== Bag2 – BAG family molecular chaperone regulator 2 in Mus musculus ==

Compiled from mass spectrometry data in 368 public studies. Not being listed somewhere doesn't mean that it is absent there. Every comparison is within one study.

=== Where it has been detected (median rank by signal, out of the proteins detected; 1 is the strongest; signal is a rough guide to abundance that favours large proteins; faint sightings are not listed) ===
- intestinal smooth muscle  #150 of 960 (1 study)
- Hoxb8 progenitor cells  #500 of 4800 (1 study)
- pancreatic cancer cells  #800 of 7100 (1 study)
- AML12 cells  #650 of 4100 (3 studies, 530 to 710)
- renal proximal tubule cells  #500 of 2000 (1 study)
- Pfa1 cells  #710 of 4100 (1 study)
- large intestine  #1100 of 7300 (1 study)
- saliva  #710 of 2700 (1 study)
- diaphragm  #1100 of 6100 (1 study)
- Hepa 1-6 cells  #1100 of 6100 (2 studies, 1000 to 1200)
- muscle-tendon junction  #850 of 3400 (1 study)
- pancreatic beta cells  #780 of 2700 (2 studies, 360 to 1200)
- tenocytes  #1200 of 6200 (1 study)
- reticulocytes  #680 of 2000 (1 study)
- hematopoietic progenitor cells  #1200 of 6600 (1 study)
- Neuro-2a cells  #1100 of 5200 (4 studies, 830 to 1200)
- skeletal muscle fibers  #670 of 1800 (1 study)
- cardiomyocytes  #1000 of 3900 (2 studies, 770 to 1200)
- mIMCD-3 cells  #1200 of 5100 (2 studies, 1100 to 1200)
- stomach  #1400 of 7700 (3 studies, 770 to 1500)
- small cell lung cancer cells  #1200 of 5700 (1 study)
- left ventricle  #1100 of 4800 (5 studies, 480 to 1500)
- iKras PDAC cells  #1200 of 5100 (1 study)
- soleus muscle  #1100 of 4500 (6 studies, 590 to 1700)
- B16-F10 cells  #1500 of 7400 (1 study)
- LM3 cells  #1300 of 5800 (1 study)
- Y1 cells  #1000 of 3400 (1 study)
- MEF cells  #1300 of 5100 (1 study)
- left atrium  #1300 of 5300 (2 studies, 1200 to 1400)
- NIH-3T3 cells  #1200 of 4600 (6 studies, 840 to 1700)
- BV-2 cells  #1400 of 6100 (4 studies, 810 to 1700)
- kidney medullary cells  #1200 of 4200 (1 study)
- cardiac outflow tract  #1500 of 6200 (1 study)
- C2C12 myotubes  #1200 of 3700 (4 studies, 780 to 1400)
- MH22a cells  #1500 of 6300 (1 study)
- LLC cells  #1400 of 5500 (1 study)
- MutuDC cells  #1500 of 6400 (1 study)
- pericytes  #1400 of 5000 (1 study)
- heart left ventricle  #1300 of 4200 (5 studies, 680 to 1400)
- right atrium  #1400 of 5500 (2 studies, 1400 to 1500)
- right ventricle  #1400 of 4900 (3 studies, 820 to 1800)
- tibialis anterior muscle  #1100 of 3000 (1 study)
- ML-1 cells  #1700 of 7000 (1 study)
- heart  #1300 of 3900 (27 studies, middle half 1000 to 1400)
- pancreatic cancer organoids  #1500 of 5100 (1 study)
- pancreatic epithelial cells  #1600 of 5400 (1 study)
- Ba/F3 cells  #1500 of 4900 (3 studies, 1400 to 1700)
- Hoxb8-derived neutrophils  #1400 of 3900 (1 study)
- blood plasma  #1100 of 2400 (1 study)
- forebrain  #1900 of 7600 (1 study)
- immortalized macrophages  #1600 of 4900 (1 study)
- B16 cells  #1700 of 5600 (1 study)
- ovary  #2000 of 7900 (1 study)
- RAW264.7 cells (Mus musculus with Streptococcus suis)  #1200 of 2800 (1 study)
- intestine  #2000 of 7600 (3 studies, 1800 to 2400)
- RIL-175 cells  #1000 of 1900 (1 study)
- granulosa cells  #1300 of 3200 (1 study)
- embryonic fibroblasts  #1700 of 5500 (23 studies, middle half 1200 to 1900)
- cancer-associated fibroblasts  #1700 of 5500 (1 study)
- CLU177 cells  #1500 of 4100 (1 study)
- Pfa1 embryonic fibroblasts  #1300 of 2800 (1 study)
- testis  #1900 of 6600 (6 studies, 1700 to 2700)
- RAW264.7 cells  #1700 of 5100 (4 studies, 840 to 2200)
- skin fibroblasts  #1800 of 5400 (1 study)
- reprogrammed hepatocytes  #1500 of 3800 (1 study)
- MIN6 cells  #1900 of 5600 (2 studies, 1500 to 2300)
- fibroblasts  #2000 of 6400 (2 studies, 1500 to 2500)
- neocortex  #1800 of 5100 (1 study)
- C2C12 cells  #2000 of 6100 (2 studies)
- N9 microglia  #2000 of 6300 (1 study)
- lung fibroblasts  #2200 of 7100 (1 study)
- hepatoma cells  #2400 of 8600 (1 study)
- heart infarct border zone  #1400 of 2900 (1 study)
- tendon  #1600 of 3600 (1 study)
- GT1-7 cells  #1600 of 3700 (1 study)
- head  #2000 of 5800 (1 study)
- skeletal muscle  #1700 of 3800 (9 studies, middle half 1300 to 1800)
- embryo head  #2300 of 7400 (1 study)
- embryo  #2100 of 5700 (1 study)
- bone marrow  #2400 of 7600 (2 studies, 1900 to 2900)
- primary myoblasts  #2000 of 5000 (2 studies, 1700 to 2300)
- quadriceps muscle  #1800 of 4200 (2 studies, 1500 to 2100)
- neural stem cells  #2200 of 6000 (2 studies, 2100 to 2300)
- pancreatic islets  #2400 of 7200 (4 studies, 2100 to 2800)
- spleen  #2500 of 7900 (6 studies, 1700 to 5100)
- intestinal crypts  #1900 of 4100 (1 study)
- cecum  #1900 of 4200 (1 study)
- colon  #1900 of 4100 (8 studies, middle half 1700 to 2100)
- immortalized bone marrow-derived macrophages  #2100 of 5100 (3 studies, 1200 to 2100)
- cortical astrocytes  #2400 of 6500 (1 study)
- preCFU-E bone marrow progenitors  #2000 of 4400 (1 study)
- lung adenocarcinoma cells  #2300 of 5500 (1 study)
- blood progenitor cells  #2800 of 8300 (1 study)
- Hoxb8-FL cells  #1600 of 2600 (1 study)
- muscle  #1800 of 3500 (1 study)
- retinal progenitor cells  #2100 of 4700 (1 study)
- gastrocnemius muscle  #1900 of 3800 (4 studies, 1400 to 2400)
- somites  #2700 of 7500 (1 study)
- posterior presomitic mesoderm  #2700 of 7400 (1 study)
- thoracic aorta  #2800 of 7900 (1 study)
- neuroblastoma tumor  #2800 of 8200 (2 studies, 2500 to 3100)
- rectus femoris muscle  #1600 of 2700 (1 study)
- podocytes  #2800 of 7400 (1 study)
- small intestine  #2500 of 6000 (2 studies, 1700 to 3300)
- muscle stem cells  #2700 of 6900 (1 study)
- anterior presomitic mesoderm  #2900 of 7500 (1 study)
- femur  #2600 of 6200 (1 study)
- J774A.1 cells  #2600 of 5900 (1 study)
- spinal cord stem cell cultures  #2400 of 4900 (1 study)
- epididymal white adipose tissue  #2700 of 5900 (2 studies, 1400 to 3900)
- back skin  #2100 of 3600 (1 study)
- MPC3 cells  #1800 of 2500 (1 study)
- mammary tumor cells  #1900 of 2800 (2 studies, 1800 to 2000)
- colon epithelium (Mus musculus with Citrobacter rodentium)  #2900 of 6300 (1 study)
- NCU10K cells  #2200 of 3600 (1 study)
- calvarial osteoblasts  #2500 of 4800 (1 study)
- pelvis  #2800 of 6100 (1 study)
- retina  #3200 of 7700 (1 study)
- hypothalamus  #3100 of 7100 (3 studies, 2900 to 4000)
- BMA3.1A7 cells  #2700 of 5500 (1 study)
- forepaw  #2200 of 3500 (1 study)
- cultured hippocampal neurons  #2500 of 4400 (1 study)
- circle of Willis  #2400 of 4000 (1 study)
- CD8+ T cells  #3100 of 6800 (10 studies, middle half 2200 to 3300)
- Th2 cells  #3200 of 7200 (2 studies, 2000 to 4400)
- jejunum  #3300 of 7600 (2 studies, 2800 to 3800)
- lens  #2100 of 3100 (2 studies, 2000 to 2100)
- hippocampal neurons  #3200 of 7300 (2 studies, 2300 to 4100)
- spinal cord neural stem cells  #2800 of 5400 (1 study)
- aorta  #2500 of 4200 (2 studies, 2100 to 2800)
- hepatocytes  #3100 of 6600 (3 studies, 2500 to 3200)
- spinal cord  #2800 of 5400 (2 studies, 1600 to 4000)
- forearm bone  #3100 of 6400 (1 study)
- cerebral cortex  #3300 of 7000 (5 studies, 2200 to 4600)
- IMG microglial cells  #3500 of 7700 (2 studies, 3400 to 3600)
- paw skin  #3400 of 6900 (2 studies, 3200 to 3500)
- NSC-34 cells  #3200 of 6300 (1 study)
- kidney tubules  #3100 of 6100 (2 studies, 2700 to 3600)
- liver  #3300 of 6500 (7 studies, 2100 to 6100)
- sperm  #2700 of 4600 (2 studies, 2200 to 3300)
- embryonic stem cells  #2900 of 4900 (3 studies, 2700 to 3300)
- submandibular gland  #2600 of 3900 (1 study)
- colon epithelial cells  #3300 of 6200 (2 studies, 2600 to 4000)
- T cells  #3400 of 6800 (2 studies, 2800 to 4000)
- kidney  #3400 of 6600 (12 studies, middle half 2900 to 3800)
- astrocytes  #3400 of 6800 (2 studies, 2800 to 4100)
- sublingual gland  #2600 of 3900 (1 study)
- activated CD4+ T cells  #3000 of 4800 (1 study)
- primary neurons  #4100 of 9200 (1 study)
- cytotoxic T cells  #3500 of 6600 (5 studies, 2900 to 3900)
- brown adipose tissue  #3300 of 6000 (3 studies, 2300 to 5000)
- hippocampus  #3500 of 6600 (11 studies, middle half 2900 to 4000)
- prefrontal cortex  #3400 of 6400 (1 study)
- lung tumor  #3200 of 5500 (1 study)
- cortical neurons  #3400 of 6000 (5 studies, 2100 to 4000)
- lymph node T cells  #3600 of 7000 (1 study)
- gonadal adipose tissue  #3500 of 6400 (1 study)
- bone marrow-derived macrophages  #3900 of 7800 (1 study)
- striatum  #3900 of 7700 (2 studies, 3700 to 4200)
- midbrain  #3200 of 5100 (1 study)
- activated splenocytes  #3200 of 5000 (1 study)
- brain  #3800 of 6900 (17 studies, middle half 3100 to 4300)
- glomerulus  #3900 of 7200 (2 studies, 3500 to 4300)
- thalamus  #4300 of 8800 (1 study)
- calvaria  #3200 of 4600 (1 study)
- γδT17 cells  #3700 of 6100 (1 study)
- E0771 cells  #3600 of 6000 (1 study)
- dorsal root ganglion  #4200 of 7900 (3 studies, 3100 to 5100)
- embryonic cerebral cortex  #3800 of 6200 (2 studies, 2700 to 4800)
- lung  #4100 of 7400 (8 studies, middle half 3500 to 4400)
- cerebellum  #3800 of 6300 (4 studies, 3300 to 4200)
- bone marrow inflammatory monocytes  #4100 of 6700 (1 study)
- kidney glomerulus  #4700 of 8800 (1 study)
- subcutaneous white adipose tissue  #4300 of 7100 (2 studies, 3500 to 5100)
- sciatic nerve  #4400 of 7000 (3 studies, 3500 to 4900)
- gonadal white adipocytes  #4700 of 7600 (1 study)
- CD4+ T cells  #4200 of 6100 (3 studies, 3000 to 4600)
- Th17 cells  #4200 of 6000 (1 study)
- B cells  #4800 of 7500 (1 study)
- pancreas  #5100 of 7400 (2 studies, 4800 to 5300)
- thymus  #5300 of 8000 (1 study)
- visceral adipose tissue  #5700 of 8700 (1 study)
- subcutaneous adipose tissue  #5700 of 8700 (1 study)

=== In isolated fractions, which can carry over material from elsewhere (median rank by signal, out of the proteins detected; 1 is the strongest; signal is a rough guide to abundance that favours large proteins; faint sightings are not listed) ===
- prostate dorsolateral lobe, extracellular matrix  #130 of 1200 (1 study)
- B16-F10 cells, protein aggregates  #260 of 1400 (1 study)
- skeletal muscle, insoluble fraction  #430 of 1800 (1 study)
- heart, membranes  #1100 of 4900 (1 study)
- gastrocnemius muscle, soluble fraction  #1200 of 4300 (1 study)
- C2C12 cells, cytoplasm  #1600 of 6900 (1 study)
- kidney, nuclear extract  #1900 of 7200 (1 study)
- brain microvessels, microvascular fragments  #2200 of 9100 (1 study)

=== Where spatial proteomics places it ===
- cytosol  RAW264.7 cells
- endoplasmic reticulum-golgi intermediate compartment and cis-golgi  cortical neurons

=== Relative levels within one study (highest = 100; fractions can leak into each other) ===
- intestinal smooth muscle 100, intestinal crypt (Paneth cell-enriched) 2, intestinal villus 1
- BV-2 cells 100, microglia 2, cultured microglia 2
- kidney 100, brain 81, liver 39
- stomach 100, heart 94, large intestine 60, small intestine 34, down to liver 11
- fractions of neural stem cells: cytosol 100, whole 54, nucleus 26
- fractions of 4T1 cells: large extracellular vesicles 100, small extracellular vesicles 79, blebbisomes 60, 2800 g pellet 55, down to motile vesicles 16

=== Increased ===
- TLR9 ligand added vs none, in wild-type B cells stimulated with anti-IgM and anti-CD40 — splenic CD23+ B cells from mice, purified and stimulated in vitro — 2.6x (n=4)
- TLR9 ligand added vs none, in Rock1 knockout B cells stimulated with anti-IgM and anti-CD40 — splenic CD23+ B cells from mice, purified and stimulated in vitro — 2.7x (n=4)
- anti-IgM + anti-CD40 (40 h) vs naive — B cells purified from lymph nodes of adult C57BL/6 mice — quantified only in IgM + CD40 (n=3)
- anti-IgM + anti-CD40 + IL-4 (40 h) vs naive — B cells purified from lymph nodes of adult C57BL/6 mice — quantified only in IgM + CD40 + IL-4 (n=3)
- leukemia with homozygous mutant IL7R vs control pro/pre-B cells — sorted CD45-intermediate B220-intermediate IgM-negative pro- and pre-B cell precursors from bone marrow of mice — 3.1x (n=3)
- CD3/CD28 activation for 24 h vs non-stimulated, empty vector — primary CD4+ T cells from mice transduced with an empty vector — 1.5x (n=4)
- CD3/CD28 activation for 48 h vs non-stimulated, empty vector — primary CD4+ T cells from mice transduced with an empty vector — 2.5x (n=4)
- CD3/CD28 stimulation for 48 h vs not stimulated, Foxk1 knockout — CD8+ T cells from wild-type mice — 4.8x (n=4)
- DSS-induced colitis vs healthy control — colon of adult C57BL/6 mice — 2.1x (n=2)
- wild-type C. rodentium-attached cells (6 dpi) vs uninfected — EpCAM+ colonic epithelial cells sorted from distal colon of C57BL/6 mice — 1.4x (n=3)
- CRM12 C. rodentium-attached cells (6 dpi) vs uninfected — EpCAM+ colonic epithelial cells sorted from distal colon of C57BL/6 mice — 1.5x (n=3)
- Yamanaka factor induction (i4F-NES) vs control — cortex of E15.5 mouse embryos — 1.7x (n=4)
- RDEB vs wild type, 3-4 weeks old — forepaws of mice — 2.1x (n=3)
- 48 h vs 0 h — mouse embryonic stem cell-derived gastruloids — 1.5x (n=3)
- 72 h vs 0 h — mouse embryonic stem cell-derived gastruloids — 1.6x (n=3)
- 96 h vs 0 h — mouse embryonic stem cell-derived gastruloids — 2.2x (n=3)
- 120 h vs 0 h — mouse embryonic stem cell-derived gastruloids — 2.7x (n=3)
- Bud23 knockout (Mck-Cre) vs Cre-negative littermate control — hearts of 26-day-old Bud23 fl/fl mice — 1.5x (n=3)
- heterozygous Chchd10 mutant knock-in vs wild type — heart tissue of mice — 1.6x (n=4)
- cardiac-specific Cox10 knockout vs wild type — heart of young mice — 1.4x (n=5)
- AAV wild-type Rbm20 vs PBS, in wild-type mice — hearts of mice — 1.4x (n=4)
- wild-type Citrobacter rodentium infection vs uninfected — intestinal epithelial cells isolated from the colon of mice — 1.4x (n=2)
- unilateral ureteral obstruction vs sham operation — kidney of adult mice — 2.5x (n=5)
- ischemia-reperfusion injury vs sham, both on control diet — kidney of male mice — 2.1x (n=3)
- hepatocyte-specific Atg7 knockout vs control — cytoplasmic fraction of livers from 3-month-old C57BL/6 mice — 8.6x
- IL-4 vs untreated — cultured primary mouse mast cells — 2.1x (n=4)
- IgE and IL-4 vs untreated — cultured primary mouse mast cells — 2x (n=4)
- IL-4 and IL-33 vs untreated — cultured primary mouse mast cells — 2.8x (n=4)
- IgE, IL-4 and IL-33 vs untreated — cultured primary mouse mast cells — 1.7x (n=4)
- valinomycin with oleic acid vs valinomycin alone — mouse NIH-3T3 fibroblasts — 2.1x (n=3)
- anoxia vs normoxia, both in stiff collagen matrix — NIH 3T3 mouse fibroblasts embedded in 3D collagen type I matrices — 3.5x (n=3)
- beta-cell Vps41 knockout vs floxed control — pancreatic islets of female mice — 1.6x (n=3)
- 24 h 2D culture of primary hepatocytes vs whole liver — primary hepatocytes isolated from liver of adult male C57BL/6NTac mice and 2D-cultured vs liver of adult male C57BL/6NTac mice — 2.6x (n=8)
- early diplotene vs late pachytene spermatocytes — sorted male germ cells from mouse testis — 2.2x (n=3)
- cold (5 °C) vs thermoneutral (30 °C), 3 weeks — subcutaneous white adipose tissue of male C57BL/6J mice — 2.4x (n=5)

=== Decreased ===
- trametinib plus nintedanib (3 days) vs untreated — secreted proteins in concentrated culture supernatant of mouse 9091 pancreatic cancer cells — 1.5x (n=3)
- trametinib plus nintedanib (7 days) vs untreated — secreted proteins in concentrated culture supernatant of mouse 9091 pancreatic cancer cells — 1.7x (n=3)
- Eif4a1 knockout vs wild type — splenic B cells from Cd23-cre mice activated for 24 h on CD40L-expressing feeder cells with IL-4 — 2.1x (n=3)
- Myc knockout vs control — splenic follicular B cells from mice, sorted and activated in culture with anti-IgM and IL-4 for 24 h — quantified only in Control (n=3)
- FOXO inhibitor vs none, both with L-carnitine under mTOR inhibitor for 5 days — single pre-implantation mouse embryos — quantified only in 5 d mTORi + carnitine (n=5)
- adenine-induced chronic kidney disease vs control diet, both vehicle-treated — tibial bone marrow of adult male C57BL/6JCrl mice — 1.5x (n=5)
- Compound 27 Elovl1 inhibitor (7 days) vs vehicle — membrane fraction of bone marrow cells from INR leukemic mice co-cultured with bone marrow endothelial cells — 1.6x (n=3)
- Zbed6 knockout vs wild type — C2C12 mouse myoblast cells — 1.5x
- FOXK1 overexpression vs empty vector, both activated with CD3/CD28 for 48 h — primary CD4+ T cells from mice transduced with a Foxk1 vector vs primary CD4+ T cells from mice transduced with an empty vector — 1.5x (n=4)
- C. rodentium-attached vs non-attached cells, wild-type infection at 6 dpi — EpCAM+ colonic epithelial cells sorted from distal colon of C57BL/6 mice — 2x (n=3)
- C. rodentium-attached vs non-attached cells, CRM12 infection at 6 dpi — EpCAM+ colonic epithelial cells sorted from distal colon of C57BL/6 mice — 1.7x (n=3)
- Beng50 vs untreated, wild-type cells — cultured mouse cells with wild-type ZNG1 — 1.7x (n=4)
- ZNG1 mutant vs wild type, both with Beng50 — cultured mouse cells with mutant ZNG1 vs cultured mouse cells with wild-type ZNG1 — 2.5x (n=4)
- Rbm20 R636Q knock-in vs wild type — NP-40 soluble fraction of left ventricles of 14-17 week old mice — 1.3x (n=6)
- day 4 neutrophils vs day 0 progenitors, control cells — neutrophils differentiated from mouse Hoxb8 cells for 4 days vs mouse Hoxb8 cell-derived progenitors, before differentiation — 2.7x (n=3)
- 4 weeks vs 1 week of age — kidney of C57BL/6J mice — 1.6x (n=10)
- p62 S351A knock-in vs p62 wild type, both with hepatocyte Atg7 knockout — cytoplasmic fraction of livers from 3-month-old C57BL/6 mice — 6.3x
- p62 T352A knock-in vs p62 wild type, both with hepatocyte Atg7 knockout — cytoplasmic fraction of livers from 3-month-old C57BL/6 mice — 5.7x
- 32 °C vs 37 °C, both in 350 mOsm/l medium — quiescent primary lung fibroblasts from mice, grown to confluence in culture — 1.7x (n=2)
- stiff vs soft collagen matrix, both in normoxia — NIH 3T3 mouse fibroblasts embedded in 3D collagen type I matrices — 6.3x (n=3)
- zygotene vs leptotene spermatocytes — sorted male germ cells from mouse testis — 3.1x (n=3)
- 4 weeks vs 1 week of age — spleen of C57BL/6J mice — 1.9x (n=10)
- 8 weeks vs 4 weeks of age — spleen of C57BL/6J mice — 1.7x (n=10)

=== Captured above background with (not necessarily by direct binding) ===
- anti-beta-catenin pull-down vs control IgG — immunoprecipitates from BCR-ABL1-transformed mouse pre-B leukemia cells with inducible beta-catenin stabilization — quantified only in beta-catenin IP (n=3)
- doxycycline-induced V2 complementation vs no doxycycline — BiCAP GFP-trap pull-downs of FAM134B1-Venus fragment complexes from C2C12 myotubes — 26x (n=4)
- FAM134B1/FAM134B2 complex pull-down vs uninduced control — BiCAP GFP-trap pull-downs of FAM134B1-Venus fragment complexes from C2C12 myotubes — 23x (n=4)
- wild-type bait pull-down vs control pull-down — affinity pull-downs from cultured mouse cells — 100x (n=3)
- TUBA4A pull-down vs GFP alone — affinity pull-downs from cultured mouse cells — 24x (n=8)
- HA ribosome pull-down vs control without HA, sham surgery — TRAP eluates from hearts of RiboTag mice — 2.1x (n=4)
- HA-FLAG-CCNF pull-down vs HA-FLAG-TBC1D7 pull-down — anti-HA pull-downs from mouse N2a cells stably expressing HA-FLAG-tagged proteins — 2.1x (n=3)
- Avi-PLEKHS1 pull-down vs untagged control pull-down, Pten wild type — streptavidin pull-downs from prostate of mice — 4.3x (n=2)

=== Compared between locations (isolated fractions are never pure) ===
- MoVes vs small EVs — extracellular vesicles from mouse 4T1 breast cancer cells — 4.4x lower (n=3)
- MoVes vs large EVs — extracellular vesicles from mouse 4T1 breast cancer cells — 7.4x lower (n=3)
- brain capillary fraction vs whole brain lysate — Mus musculus — 1.8x higher (n=4)
- crypt region (Paneth cell-enriched) vs smooth muscle — laser-capture microdissected regions of mouse small intestine — 47x lower (n=3)
- kidney vs liver, ZT4 — Mus musculus nuclear extract — 1.8x higher (n=3)
- kidney vs liver, ZT7 — Mus musculus nuclear extract — 6.5x higher (n=3)
- liver vs brain — Mus musculus — 2.1x lower (n=2)
- lung vs liver, ZT7 — Mus musculus nuclear extract — 2.9x higher (n=3)
- nucleus vs whole cell input — mouse neural stem cells — 2x lower (n=4)
- nucleus vs cytosol — mouse neural stem cells — 3.8x lower (n=4)
- preCFU-E vs preMegE, both wild type — Mus musculus — 2.6x higher (n=3)
- tendon vs muscle-tendon junction — soleus muscle of mice, dissected into parts — 2.1x lower (n=4)

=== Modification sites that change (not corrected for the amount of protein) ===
- S73 phosphorylation (Q91YN9): 32 °C vs 37 °C, both in 350 mOsm/l medium — quiescent primary lung fibroblasts from mice, grown to confluence in culture — 2x lower (n=2)